**Staphylococcus aureus nadK (NAD kinase)**

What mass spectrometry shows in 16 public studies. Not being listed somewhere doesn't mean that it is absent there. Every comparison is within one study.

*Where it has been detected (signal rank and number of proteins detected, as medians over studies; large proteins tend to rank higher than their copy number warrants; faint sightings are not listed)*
- cultured cells — rank 670 of 1400 (15 studies, middle half 600 to 840)

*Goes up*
- pooled human serum (2 h) vs RPMI 1640 medium (2 h) — Staphylococcus aureus strain BPH2819 cultured cells — 1.5-fold (n=6)
- 3.13 µM I16 vs DMSO, stationary phase — Staphylococcus aureus NCTC 8325 cultures in stationary growth phase — 1.6-fold (n=3)
- growth on bovine serum vs growth on BHI — Staphylococcus aureus JE2 (MRSA) cultures grown on agar — 2.4-fold (n=5)
- growth in milk vs growth on BHI — Staphylococcus aureus JE2 (MRSA) cultures grown on agar — 1.8-fold (n=5)